# Tubulin beta chain (TUBB2C) in Homo sapiens

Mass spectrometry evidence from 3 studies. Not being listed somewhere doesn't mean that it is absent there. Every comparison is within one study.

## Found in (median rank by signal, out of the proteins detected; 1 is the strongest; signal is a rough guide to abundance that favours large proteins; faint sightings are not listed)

interventricular septum [rank 250 of 5400 (1 study)]
T24 cells [rank 2200 of 5700 (1 study)]

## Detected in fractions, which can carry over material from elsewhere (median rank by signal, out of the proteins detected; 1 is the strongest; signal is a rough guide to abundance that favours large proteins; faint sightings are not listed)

NCI-H2081 cells, culture medium [rank 26 of 1400 (1 study)]
HCC4018 cells, culture medium [rank 53 of 1500 (1 study)]
HBEC34-KT cells, culture medium [rank 170 of 1400 (1 study)]